**Ribosomal_L18_c domain-containing protein (A0A287S913), Hordeum vulgare**

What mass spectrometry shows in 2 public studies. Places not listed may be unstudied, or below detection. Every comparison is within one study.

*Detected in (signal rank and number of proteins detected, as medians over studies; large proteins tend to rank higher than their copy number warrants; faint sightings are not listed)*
root; #76 of 1900 (1 study)
shoot; #75 of 1800 (1 study)
root tip; #200 of 3900 (1 study)

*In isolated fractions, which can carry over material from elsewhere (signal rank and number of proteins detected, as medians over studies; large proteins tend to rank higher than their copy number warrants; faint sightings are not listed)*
root tip, chromosome-depleted fraction; #380 of 4200 (1 study)
root tip, chromosomes; #600 of 3400 (1 study)